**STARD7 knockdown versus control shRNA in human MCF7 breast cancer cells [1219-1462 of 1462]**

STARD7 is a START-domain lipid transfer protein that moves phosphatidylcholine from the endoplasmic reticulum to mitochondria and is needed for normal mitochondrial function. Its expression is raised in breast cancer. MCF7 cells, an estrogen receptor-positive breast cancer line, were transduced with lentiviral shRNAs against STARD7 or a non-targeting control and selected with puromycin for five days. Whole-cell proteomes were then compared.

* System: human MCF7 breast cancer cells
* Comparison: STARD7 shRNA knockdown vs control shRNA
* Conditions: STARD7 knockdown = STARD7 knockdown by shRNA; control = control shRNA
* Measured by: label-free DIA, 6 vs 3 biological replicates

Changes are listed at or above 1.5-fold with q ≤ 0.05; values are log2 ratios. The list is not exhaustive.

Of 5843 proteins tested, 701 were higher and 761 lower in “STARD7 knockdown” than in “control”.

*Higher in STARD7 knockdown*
LEMD2 (LEM domain-containing protein 2) [Q8NC56]: +0.6, 6/6 agree, q=7e-05; BTAF1 (TATA-binding protein-associated factor 172) [O14981]: +0.6, 6/6 agree, q=0.002; BAG1 (BAG family molecular chaperone regulator 1) [Q99933]: +0.6, 6/6 agree, q=0.002; SLC12A2 (Solute carrier family 12 member 2) [P55011]: +0.6, 6/6 agree, q=0.0006; BLZF1 (Golgin-45) [Q9H2G9]: +0.6, 6/6 agree, q=0.009; BCCIP (BRCA2 and CDKN1A-interacting protein) [Q9P287]: +0.6, 6/6 agree, q=0.0008; GOLGA2 (Golgin subfamily A member 2) [Q08379]: +0.6, 6/6 agree, q=5e-05; ERLIN2 (Erlin-2) [O94905]: +0.6, 6/6 agree, q=1e-05; SMAP (Small acidic protein) [O00193]: +0.6, 6/6 agree, q=0.005; PDE8A (High affinity cAMP-specific and IBMX-insensitive 3',5'-cyclic phosphodiesterase 8A) [O60658]: +0.6, 6/6 agree, q=0.0005; EGLN1 (Egl nine homolog 1) [Q9GZT9]: +0.6, 6/6 agree, q=0.002; PPP1R2 (Protein phosphatase inhibitor 2) [P41236]: +0.6, 6/6 agree, q=0.002; SNX9 (Sorting nexin-9) [Q9Y5X1]: +0.6, 6/6 agree, q=0.001; DNAJB2 (DnaJ homolog subfamily B member 2) [P25686]: +0.6, 6/6 agree, q=0.0003; DNAH8 (Dynein axonemal heavy chain 8) [Q96JB1]: +0.6, 6/6 agree, q=0.005; RNMT (mRNA cap guanine-N(7) methyltransferase) [O43148]: +0.6, 6/6 agree, q=4e-05; SMAP2 (Stromal membrane-associated protein 2) [Q8WU79]: +0.6, 6/6 agree, q=0.0001; DTNBP1 (Dysbindin) [Q96EV8]: +0.6, 6/6 agree, q=7e-05; ZW10 (Centromere/kinetochore protein zw10 homolog) [O43264]: +0.6, 6/6 agree, q=0.0002; ATP6V1G1 (V-type proton ATPase subunit G 1) [O75348]: +0.6, 6/6 agree, q=0.002; NUBPL (Iron-sulfur cluster transfer protein NUBPL) [Q8TB37]: +0.6, 6/6 agree, q=0.0003.
MAN2B1 (Lysosomal alpha-mannosidase) [O00754]: +0.6, 6/6 agree, q=0.0002; GNPDA1 (Glucosamine-6-phosphate deaminase 1) [P46926]: +0.6, 6/6 agree, q=0.0002; HACL1 (2-hydroxyacyl-CoA lyase 1) [Q9UJ83]: +0.6, 6/6 agree, q=3e-05; NDUFA4 (Cytochrome c oxidase subunit NDUFA4) [O00483]: +0.6, 6/6 agree, q=0.0004; DSTN (Destrin) [P60981]: +0.6, 6/6 agree, q=7e-05; RHBDD1 (Rhomboid-related protein 4) [Q8TEB9]: +0.6, 6/6 agree, q=7e-05; CBX1 (Chromobox protein homolog 1) [P83916]: +0.6, 6/6 agree, q=0.0007; ENPP1 (Ectonucleotide pyrophosphatase/phosphodiesterase family member 1) [P22413]: +0.6, 6/6 agree, q=0.001; ALG1 (Chitobiosyldiphosphodolichol beta-mannosyltransferase) [Q9BT22]: +0.6, 6/6 agree, q=0.0002; TPI1 (Triosephosphate isomerase) [P60174]: +0.6, 6/6 agree, q=0.005; CHD1L (Chromodomain-helicase-DNA-binding protein 1-like) [Q86WJ1]: +0.6, 6/6 agree, q=0.0004; TRIM41 (E3 ubiquitin-protein ligase TRIM41) [Q8WV44]: +0.6, 6/6 agree, q=0.0008; FTO (Alpha-ketoglutarate-dependent dioxygenase FTO) [Q9C0B1]: +0.6, 6/6 agree, q=0.003; STAMBP (STAM-binding protein) [O95630]: +0.6, 6/6 agree, q=0.0002; WFS1 (Wolframin) [O76024]: +0.6, 6/6 agree, q=0.0001; OSTM1 (Osteopetrosis-associated transmembrane protein 1) [Q86WC4]: +0.6, 6/6 agree, q=0.009; PLD3 (5'-3' exonuclease PLD3) [Q8IV08]: +0.6, 6/6 agree, q=0.002; YWHAE (14-3-3 protein epsilon) [P62258]: +0.6, 6/6 agree, q=0.004; STX5 (Syntaxin-5) [Q13190]: +0.6, 6/6 agree, q=0.0001; ADPRS (ADP-ribosylhydrolase ARH3) [Q9NX46]: +0.6, 6/6 agree, q=0.0002; YPEL5 (Protein yippee-like 5) [P62699]: +0.6, 6/6 agree, q=0.02.
ST3GAL4 (CMP-N-acetylneuraminate-beta-galactosamide-alpha-2,3-sialyltransferase 4) [Q11206]: +0.6, 6/6 agree, q=0.002; UBN2 (Ubinuclein-2) [Q6ZU65]: +0.6, 6/6 agree, q=0.001; COQ8A (Atypical kinase COQ8A, mitochondrial) [Q8NI60]: +0.6, 6/6 agree, q=0.0004; CAB39 (Calcium-binding protein 39) [Q9Y376]: +0.6, 6/6 agree, q=0.02; MROH1 (Maestro heat-like repeat-containing protein family member 1) [Q8NDA8]: +0.6, 6/6 agree, q=0.01; IKBIP (Inhibitor of nuclear factor kappa-B kinase-interacting protein) [Q70UQ0]: +0.6, 6/6 agree, q=8e-05; FAM98B (Protein FAM98B) [Q52LJ0]: +0.6, 6/6 agree, q=0.001; ECI2 (Enoyl-CoA delta isomerase 2) [O75521]: +0.6, 6/6 agree, q=5e-05; MAPK9 (Mitogen-activated protein kinase 9) [P45984]: +0.6, 6/6 agree, q=0.006; P4HTM (Transmembrane prolyl 4-hydroxylase) [Q9NXG6]: +0.6, 6/6 agree, q=0.0003; PIP4K2C (Phosphatidylinositol 5-phosphate 4-kinase type-2 gamma) [Q8TBX8]: +0.6, 6/6 agree, q=0.0006; GRN (Progranulin) [P28799]: +0.6, 6/6 agree, q=8e-05; NQO1 (NAD(P)H dehydrogenase [quinone] 1) [P15559]: +0.6, 6/6 agree, q=0.0006; RRAGC (Ras-related GTP-binding protein C) [Q9HB90]: +0.6, 6/6 agree, q=0.02; RAB9A (Ras-related protein Rab-9A) [P51151]: +0.6, 6/6 agree, q=0.001; COMMD5 (COMM domain-containing protein 5) [Q9GZQ3]: +0.6, 6/6 agree, q=0.001; PRKCE (Protein kinase C epsilon type) [Q02156]: +0.6, 6/6 agree, q=0.003; SEC61B (Protein transport protein Sec61 subunit beta) [P60468]: +0.6, 6/6 agree, q=0.0004; AGPAT1 (1-acyl-sn-glycerol-3-phosphate acyltransferase alpha) [Q99943]: +0.6, 6/6 agree, q=0.0004; SPICE1 (Spindle and centriole-associated protein 1) [Q8N0Z3]: +0.6, 6/6 agree, q=0.006; FAM120B (Constitutive coactivator of peroxisome proliferator-activated receptor gamma) [Q96EK7]: +0.6, 6/6 agree, q=0.005.
TEX264 (Testis-expressed protein 264) [Q9Y6I9]: +0.6, 6/6 agree, q=8e-05; MTX3 (Metaxin-3) [Q5HYI7]: +0.6, 6/6 agree, q=0.002; DHRS7 (Dehydrogenase/reductase SDR family member 7) [Q9Y394]: +0.6, 6/6 agree, q=0.0008; NAGK (N-acetyl-D-glucosamine kinase) [Q9UJ70]: +0.6, 6/6 agree, q=0.0001; XRCC4 (DNA repair protein XRCC4) [Q13426]: +0.6, 6/6 agree, q=0.0008; PNPLA8 (Calcium-independent phospholipase A2-gamma) [Q9NP80]: +0.6, 6/6 agree, q=0.0008; RNF7 (RING-box protein 2) [Q9UBF6]: +0.6, 6/6 agree, q=0.02; PPA2 (Inorganic pyrophosphatase 2, mitochondrial) [Q9H2U2]: +0.6, 6/6 agree, q=0.0003; TES (Testin) [Q9UGI8]: +0.6, 6/6 agree, q=0.0006; NDUFAF6 (NADH dehydrogenase (ubiquinone) complex I, assembly factor 6) [Q330K2]: +0.6, 6/6 agree, q=0.04; HIBADH (3-hydroxyisobutyrate dehydrogenase, mitochondrial) [P31937]: +0.6, 6/6 agree, q=0.0005; SEC22B (Vesicle-trafficking protein SEC22b) [O75396]: +0.6, 6/6 agree, q=0.0003; TNRC6B (Trinucleotide repeat-containing gene 6B protein) [Q9UPQ9]: +0.6, 6/6 agree, q=0.004; RRAS (Ras-related protein R-Ras) [P10301]: +0.6, 6/6 agree, q=0.03; TMED5 (Transmembrane emp24 domain-containing protein 5) [Q9Y3A6]: +0.6, 6/6 agree, q=0.0004; COX7A2 (Cytochrome c oxidase subunit 7A2, mitochondrial) [P14406]: +0.6, 6/6 agree, q=0.002; CYB5R1 (NADH-cytochrome b5 reductase 1) [Q9UHQ9]: +0.6, 6/6 agree, q=0.03; MORC3 (MORC family CW-type zinc finger protein 3) [Q14149]: +0.6, 6/6 agree, q=0.004; ALDH6A1 (Methylmalonate-semialdehyde/malonate-semialdehyde dehydrogenase [acylating], mitochondrial) [Q02252]: +0.6, 6/6 agree, q=2e-05; TRIP11 (Thyroid receptor-interacting protein 11) [Q15643]: +0.6, 6/6 agree, q=2e-05; ZNF428 (Zinc finger protein 428) [Q96B54]: +0.6, 6/6 agree, q=0.002.
VAMP8 (Vesicle-associated membrane protein 8) [Q9BV40]: +0.6, 6/6 agree, q=0.0005; PUDP (Pseudouridine-5'-phosphatase) [Q08623]: +0.6, 6/6 agree, q=0.006; TOMM34 (Mitochondrial import receptor subunit TOM34) [Q15785]: +0.6, 6/6 agree, q=0.002; FRMD8 (FERM domain-containing protein 8) [Q9BZ67]: +0.6, 6/6 agree, q=0.0003; CCDC174 (Coiled-coil domain-containing protein 174) [Q6PII3]: +0.6, 6/6 agree, q=0.005; LACTB2 (Endoribonuclease LACTB2) [Q53H82]: +0.6, 6/6 agree, q=0.0002; ANXA7 (Annexin A7) [P20073]: +0.6, 6/6 agree, q=0.0002; OVCA2 (Esterase OVCA2) [Q8WZ82]: +0.6, 6/6 agree, q=0.006; BRPF3 (Bromodomain and PHD finger-containing protein 3) [Q9ULD4]: +0.6, 6/6 agree, q=0.002; COG7 (Conserved oligomeric Golgi complex subunit 7) [P83436]: +0.6, 6/6 agree, q=0.002; HMGN4 (High mobility group nucleosome-binding domain-containing protein 4) [O00479]: +0.6, 6/6 agree, q=0.005; CHCHD6 (MICOS complex subunit MIC25) [Q9BRQ6]: +0.6, 6/6 agree, q=5e-05; CAPZA2 (F-actin-capping protein subunit alpha-2) [P47755]: +0.6, 6/6 agree, q=0.0002; ACSL3 (Fatty acid CoA ligase Acsl3) [O95573]: +0.6, 6/6 agree, q=0.01; TPP1 (Tripeptidyl-peptidase 1) [O14773]: +0.6, 6/6 agree, q=0.003; PCYOX1 (Prenylcysteine oxidase 1) [Q9UHG3]: +0.6, 6/6 agree, q=0.001; SERPINB1 (Leukocyte elastase inhibitor) [P30740]: +0.6, 6/6 agree, q=0.007.

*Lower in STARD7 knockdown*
NASP (Nuclear autoantigenic sperm protein) [P49321]: -0.7, 6/6 agree, q=5e-05; KSR1 (Kinase suppressor of Ras 1) [Q8IVT5]: -0.7, 3/3 agree, q=0.02; ELF2 (ETS-related transcription factor Elf-2) [Q15723]: -0.7, 6/6 agree, q=0.0004; QPRT (Nicotinate-nucleotide pyrophosphorylase [carboxylating]) [Q15274]: -0.7, 6/6 agree, q=0.008; DICER1 (Endoribonuclease Dicer) [Q9UPY3]: -0.7, 6/6 agree, q=2e-05; NOL8 (Nucleolar protein 8) [Q76FK4]: -0.7, 6/6 agree, q=0.0001; BEND3 (BEN domain-containing protein 3) [Q5T5X7]: -0.7, 6/6 agree, q=0.0004; RNF138 (E3 ubiquitin-protein ligase RNF138) [Q8WVD3]: -0.7, 6/6 agree, q=0.006; ZMYND8 (MYND-type zinc finger-containing chromatin reader ZMYND8) [Q9ULU4]: -0.7, 6/6 agree, q=7e-05; PRRC2A (Protein PRRC2A) [P48634]: -0.7, 6/6 agree, q=2e-05; PLS1 (Plastin-1) [Q14651]: -0.7, 6/6 agree, q=7e-05; COLGALT2 (Procollagen galactosyltransferase 2) [Q8IYK4]: -0.7, 6/6 agree, q=0.005.
LMF2 (Lipase maturation factor 2) [Q9BU23]: -0.7, 6/6 agree, q=0.01; ORC4 (Origin recognition complex subunit 4) [O43929]: -0.7, 6/6 agree, q=0.002; RELL1 (RELT-like protein 1) [Q8IUW5]: -0.7, 6/6 agree, q=0.0008; TPD52L2 (Tumor protein D54) [O43399]: -0.7, 6/6 agree, q=5e-05; MPI (Mannose-6-phosphate isomerase) [P34949]: -0.7, 5/5 agree, q=0.006; SMARCD2 (SWI/SNF-related matrix-associated actin-dependent regulator of chromatin subfamily D member 2) [Q92925]: -0.7, 6/6 agree, q=4e-05; TUT1 (Speckle targeted PIP5K1A-regulated poly(A) polymerase) [Q9H6E5]: -0.7, 6/6 agree, q=0.0008; SPATA13 (Spermatogenesis-associated protein 13) [Q96N96]: -0.7, 6/6 agree, q=0.001; SMG7 (Nonsense-mediated mRNA decay factor SMG7) [Q92540]: -0.7, 6/6 agree, q=0.002; MTMR4 (Phosphatidylinositol-3,5-bisphosphate 3-phosphatase MTMR4) [Q9NYA4]: -0.7, 5/5 agree, q=0.004; RNF149 (E3 ubiquitin-protein ligase RNF149) [Q8NC42]: -0.7, 6/6 agree, q=0.0005; RFC2 (Replication factor C subunit 2) [P35250]: -0.7, 6/6 agree, q=9e-05.
AHDC1 (Transcription factor Gibbin) [Q5TGY3]: -0.7, 6/6 agree, q=0.0002; TUBB3 (Tubulin beta-3 chain) [Q13509]: -0.7, 6/6 agree, q=0.0007; RECQL5 (ATP-dependent DNA helicase Q5) [O94762]: -0.7, 6/6 agree, q=9e-05; MAT2A (S-adenosylmethionine synthase isoform type-2) [P31153]: -0.7, 6/6 agree, q=0.0006; PNMA1 (Paraneoplastic antigen Ma1) [Q8ND90]: -0.7, 6/6 agree, q=0.0003; NUFIP2 (FMR1-interacting protein NUFIP2) [Q7Z417]: -0.7, 6/6 agree, q=8e-05; SMC4 (Structural maintenance of chromosomes protein 4) [Q9NTJ3]: -0.7, 6/6 agree, q=0.0002; EZH2 (Histone-lysine N-methyltransferase EZH2) [Q15910]: -0.7, 6/6 agree, q=0.01; OPA1 (Dynamin-like GTPase OPA1, mitochondrial) [O60313]: -0.7, 6/6 agree, q=7e-05; PTPN23 (Tyrosine-protein phosphatase non-receptor type 23) [Q9H3S7]: -0.7, 6/6 agree, q=0.0002; AAMP (Angio-associated migratory cell protein) [Q13685]: -0.7, 6/6 agree, q=0.0002; EHBP1L1 (EH domain-binding protein 1-like protein 1) [Q8N3D4]: -0.7, 6/6 agree, q=0.002.
NOS1AP (Carboxyl-terminal PDZ ligand of neuronal nitric oxide synthase protein) [O75052]: -0.7, 6/6 agree, q=0.01; VEZF1 (Vascular endothelial zinc finger 1) [Q14119]: -0.7, 6/6 agree, q=6e-05; UBN1 (Ubinuclein-1) [Q9NPG3]: -0.7, 6/6 agree, q=0.0004; RPL39 (Large ribosomal subunit protein eL39) [P62891]: -0.6, 6/6 agree, q=0.002; TIMM50 (Mitochondrial import inner membrane translocase subunit TIM50) [Q3ZCQ8]: -0.6, 6/6 agree, q=3e-05; CCAR1 (Cell division cycle and apoptosis regulator protein 1) [Q8IX12]: -0.6, 6/6 agree, q=1e-05; SHROOM3 (Protein Shroom3) [Q8TF72]: -0.6, 6/6 agree, q=0.002; GPC1 (Glypican-1) [P35052]: -0.6, 6/6 agree, q=0.0002; CEP350 (Centrosome-associated protein 350) [Q5VT06]: -0.6, 6/6 agree, q=0.007; DGKE (Diacylglycerol kinase epsilon) [P52429]: -0.6, 2/2 agree, q=0.02; ZNHIT3 (Zinc finger HIT domain-containing protein 3) [Q15649]: -0.6, 4/4 agree, q=0.02; MACF1 (Microtubule-actin cross-linking factor 1, isoforms 1/2/3/4/5) [Q9UPN3]: -0.6, 6/6 agree, q=4e-05.
BYSL (Bystin) [Q13895]: -0.6, 6/6 agree, q=0.0001; RFC1 (Replication factor C subunit 1) [P35251]: -0.6, 6/6 agree, q=4e-05; BAZ1A (Bromodomain adjacent to zinc finger domain protein 1A) [Q9NRL2]: -0.6, 6/6 agree, q=2e-05; RHPN2 (Rhophilin-2) [Q8IUC4]: -0.6, 6/6 agree, q=0.0002; LLGL1 (Lethal(2) giant larvae protein homolog 1) [Q15334]: -0.6, 6/6 agree, q=0.002; IMPDH2 (Inosine-5'-monophosphate dehydrogenase 2) [P12268]: -0.6, 6/6 agree, q=1e-05; CSNK1A1 (Casein kinase I isoform alpha) [P48729]: -0.6, 6/6 agree, q=0.006; TOPORS (E3 ubiquitin-protein ligase Topors) [Q9NS56]: -0.6, 2/2 agree, q=0.02; YME1L1 (ATP-dependent zinc metalloprotease YME1L1) [Q96TA2]: -0.6, 6/6 agree, q=0.0001; RING1 (E3 ubiquitin-protein ligase RING1) [Q06587]: -0.6, 6/6 agree, q=3e-05; TNK1 (Non-receptor tyrosine-protein kinase TNK1) [Q13470]: -0.6, 6/6 agree, q=0.003; RPS17 (Small ribosomal subunit protein eS17) [P08708]: -0.6, 6/6 agree, q=4e-05.
EEF2K (Eukaryotic elongation factor 2 kinase) [O00418]: -0.6, 6/6 agree, q=0.001; NUP50 (Nuclear pore complex protein Nup50) [Q9UKX7]: -0.6, 6/6 agree, q=0.0001; CLUH (Clustered mitochondria protein homolog) [O75153]: -0.6, 6/6 agree, q=5e-05; RPUSD4 (Pseudouridylate synthase RPUSD4, mitochondrial) [Q96CM3]: -0.6, 5/5 agree, q=0.01; HSP90AB1 (Heat shock protein HSP 90-beta) [P08238]: -0.6, 6/6 agree, q=8e-05; DDAH1 (N(G),N(G)-dimethylarginine dimethylaminohydrolase 1) [O94760]: -0.6, 6/6 agree, q=0.0005; IGF1R (Insulin-like growth factor 1 receptor) [P08069]: -0.6, 6/6 agree, q=9e-05; RPS7 (Small ribosomal subunit protein eS7) [P62081]: -0.6, 6/6 agree, q=2e-05; RMI1 (RecQ-mediated genome instability protein 1) [Q9H9A7]: -0.6, 6/6 agree, q=0.004; TFB2M (Dimethyladenosine transferase 2, mitochondrial) [Q9H5Q4]: -0.6, 6/6 agree, q=0.0002; DHDDS (Dehydrodolichyl diphosphate synthase complex subunit DHDDS) [Q86SQ9]: -0.6, 6/6 agree, q=0.005; UTP23 (rRNA-processing protein UTP23 homolog) [Q9BRU9]: -0.6, 6/6 agree, q=0.0002.
CASP8AP2 (CASP8-associated protein 2) [Q9UKL3]: -0.6, 4/4 agree, q=0.003; ZYX (Zyxin) [Q15942]: -0.6, 6/6 agree, q=0.0003; ATAD3B (ATPase family AAA domain-containing protein 3B) [Q5T9A4]: -0.6, 3/3 agree, q=0.02; DDX18 (ATP-dependent RNA helicase DDX18) [Q9NVP1]: -0.6, 6/6 agree, q=0.0004; DHX30 (ATP-dependent RNA helicase DHX30) [Q7L2E3]: -0.6, 6/6 agree, q=2e-05; NPTN (Neuroplastin) [Q9Y639]: -0.6, 6/6 agree, q=0.0002; HAUS8 (HAUS augmin-like complex subunit 8) [Q9BT25]: -0.6, 6/6 agree, q=0.002; BRD8 (Bromodomain-containing protein 8) [Q9H0E9]: -0.6, 6/6 agree, q=4e-05; PTPRJ (Receptor-type tyrosine-protein phosphatase eta) [Q12913]: -0.6, 6/6 agree, q=0.001; PDLIM7 (PDZ and LIM domain protein 7) [Q9NR12]: -0.6, 6/6 agree, q=2e-05; USP10 (Ubiquitin carboxyl-terminal hydrolase 10) [Q14694]: -0.6, 6/6 agree, q=2e-05; MTHFD1L (Monofunctional C1-tetrahydrofolate synthase, mitochondrial) [Q6UB35]: -0.6, 6/6 agree, q=2e-05.
CIZ1 (Cip1-interacting zinc finger protein) [Q9ULV3]: -0.6, 6/6 agree, q=0.003; ECSIT (Evolutionarily conserved signaling intermediate in Toll pathway, mitochondrial) [Q9BQ95]: -0.6, 6/6 agree, q=0.0006; STAU1 (Double-stranded RNA-binding protein Staufen homolog 1) [O95793]: -0.6, 6/6 agree, q=0.0002; FAM136A (Protein FAM136A) [Q96C01]: -0.6, 6/6 agree, q=2e-05; PTPRK (Receptor-type tyrosine-protein phosphatase kappa) [Q15262]: -0.6, 6/6 agree, q=0.0003; DNAJA1 (DnaJ homolog subfamily A member 1) [P31689]: -0.6, 6/6 agree, q=0.0002; ZNF217 (Zinc finger protein 217) [O75362]: -0.6, 6/6 agree, q=4e-05; EWSR1 (RNA-binding protein EWS) [Q01844]: -0.6, 6/6 agree, q=0.0004; BTF3 (Transcription factor BTF3) [P20290]: -0.6, 6/6 agree, q=0.0005; MYBBP1A (Myb-binding protein 1A) [Q9BQG0]: -0.6, 6/6 agree, q=0.0004; HOMER3 (Homer protein homolog 3) [Q9NSC5]: -0.6, 6/6 agree, q=0.0001; SMAD3 (Mothers against decapentaplegic homolog 3) [P84022]: -0.6, 6/6 agree, q=0.003.
HAUS1 (HAUS augmin-like complex subunit 1) [Q96CS2]: -0.6, 6/6 agree, q=0.01; NHSL3 (NHS-like protein 3) [Q9P206]: -0.6, 6/6 agree, q=0.0002; SH3KBP1 (SH3 domain-containing kinase-binding protein 1) [Q96B97]: -0.6, 6/6 agree, q=0.0002; MCRIP1 (Mapk-regulated corepressor-interacting protein 1) [C9JLW8]: -0.6, 6/6 agree, q=4e-05; NFKB2 (Nuclear factor NF-kappa-B p100 subunit) [Q00653]: -0.6, 6/6 agree, q=7e-05; PTCD1 (Pentatricopeptide repeat-containing protein 1, mitochondrial) [O75127]: -0.6, 6/6 agree, q=0.0002; SNX3 (Sorting nexin-3) [O60493]: -0.6, 6/6 agree, q=0.0002; KIAA1191 (Putative monooxygenase p33MONOX) [Q96A73]: -0.6, 6/6 agree, q=0.0004; GRK2 (Beta-adrenergic receptor kinase 1) [P25098]: -0.6, 6/6 agree, q=0.0004; LDLR (Low-density lipoprotein receptor) [P01130]: -0.6, 6/6 agree, q=0.0003; NDUFAF7 (Protein arginine methyltransferase NDUFAF7, mitochondrial) [Q7L592]: -0.6, 6/6 agree, q=0.0008; PTGES2 (Prostaglandin E synthase 2) [Q9H7Z7]: -0.6, 6/6 agree, q=0.0003.
IQGAP1 (Ras GTPase-activating-like protein IQGAP1) [P46940]: -0.6, 6/6 agree, q=0.0008; XRN2 (5'-3' exoribonuclease 2) [Q9H0D6]: -0.6, 6/6 agree, q=2e-05; SFSWAP (Splicing factor, suppressor of white-apricot homolog) [Q12872]: -0.6, 6/6 agree, q=0.0004; ADNP2 (Activity-dependent neuroprotector homeobox protein 2) [Q6IQ32]: -0.6, 6/6 agree, q=0.008; FSAF1 (40S small subunit processome assembly factor 1) [Q8NDD1]: -0.6, 6/6 agree, q=0.0005; TIMMDC1 (Complex I assembly factor TIMMDC1, mitochondrial) [Q9NPL8]: -0.6, 6/6 agree, q=0.002; POLR1E (DNA-directed RNA polymerase I subunit RPA49) [Q9GZS1]: -0.6, 6/6 agree, q=0.0005; FDX1 (Adrenodoxin, mitochondrial) [P10109]: -0.6, 6/6 agree, q=0.0005; PDZK1 (Na(+)/H(+) exchange regulatory cofactor NHE-RF3) [Q5T2W1]: -0.6, 5/5 agree, q=0.002; BCR (Breakpoint cluster region protein) [P11274]: -0.6, 6/6 agree, q=0.002; ZC3H18 (Zinc finger CCCH domain-containing protein 18) [Q86VM9]: -0.6, 6/6 agree, q=0.002; KRIT1 (Krev interaction trapped protein 1) [O00522]: -0.6, 6/6 agree, q=0.004.
RFC5 (Replication factor C subunit 5) [P40937]: -0.6, 6/6 agree, q=9e-05; RRP15 (RRP15-like protein) [Q9Y3B9]: -0.6, 6/6 agree, q=3e-05; UBTF (Nucleolar transcription factor 1) [P17480]: -0.6, 6/6 agree, q=2e-05; SLIRP (SRA stem-loop-interacting RNA-binding protein, mitochondrial) [Q9GZT3]: -0.6, 6/6 agree, q=3e-05; BAZ2B (Bromodomain adjacent to zinc finger domain protein 2B) [Q9UIF8]: -0.6, 6/6 agree, q=0.0003; RPS20 (Small ribosomal subunit protein uS10) [P60866]: -0.6, 6/6 agree, q=0.0002; STAP2 (Signal-transducing adaptor protein 2) [Q9UGK3]: -0.6, 6/6 agree, q=0.02; YTHDF2 (YTH domain-containing family protein 2) [Q9Y5A9]: -0.6, 6/6 agree, q=0.002; SHH (Sonic hedgehog protein) [Q15465]: -0.6, 3/3 agree, q=0.03; METTL15 (12S rRNA N(4)-cytidine methyltransferase METTL15) [A6NJ78]: -0.6, 6/6 agree, q=0.002; DDX50 (ATP-dependent RNA helicase DDX50) [Q9BQ39]: -0.6, 6/6 agree, q=7e-05; MPP2 (MAGUK p55 subfamily member 2) [Q14168]: -0.6, 4/5 agree, q=0.05.
TRUB1 (Pseudouridylate synthase TRUB1) [Q8WWH5]: -0.6, 6/6 agree, q=0.0005; TNK2 (Activated CDC42 kinase 1) [Q07912]: -0.6, 6/6 agree, q=0.001; CC2D1A (Coiled-coil and C2 domain-containing protein 1A) [Q6P1N0]: -0.6, 6/6 agree, q=0.0003; PUS7 (Pseudouridylate synthase 7 homolog) [Q96PZ0]: -0.6, 6/6 agree, q=0.001; ERI1 (3'-5' exoribonuclease 1) [Q8IV48]: -0.6, 6/6 agree, q=0.003; GOSR2 (Golgi SNAP receptor complex member 2) [O14653]: -0.6, 6/6 agree, q=0.0008; TBC1D12 (TBC1 domain family member 12) [O60347]: -0.6, 6/6 agree, q=0.01; CD44 (CD44 antigen) [P16070]: -0.6, 6/6 agree, q=0.03; UNG (Uracil-DNA glycosylase) [P13051]: -0.6, 6/6 agree, q=0.0001; DIMT1 (Dimethyladenosine transferase) [Q9UNQ2]: -0.6, 6/6 agree, q=0.0002; NT5DC2 (5'-nucleotidase domain-containing protein 2) [Q9H857]: -0.6, 6/6 agree, q=0.005.